== RAS related (RRAS), Equus caballus ==

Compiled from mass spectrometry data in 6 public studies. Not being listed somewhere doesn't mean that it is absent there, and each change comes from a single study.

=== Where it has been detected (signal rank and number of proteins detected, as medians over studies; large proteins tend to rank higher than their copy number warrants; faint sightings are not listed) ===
superficial digital flexor tendon: #350 of 4600 (1 study)
deep digital flexor tendon: #340 of 3900 (1 study)
common digital extensor tendon: #360 of 3800 (1 study)
articular cartilage: #650 of 3000 (1 study)
endometrium: #960 of 2000 (1 study)
right ventricle: #1700 of 4600 (1 study)
right atrium: #1600 of 3900 (2 studies, 1400 to 1800)
left atrium: #1600 of 3100 (3 studies, 1400 to 1600)
left ventricle: #1800 of 3600 (2 studies, 1400 to 2100)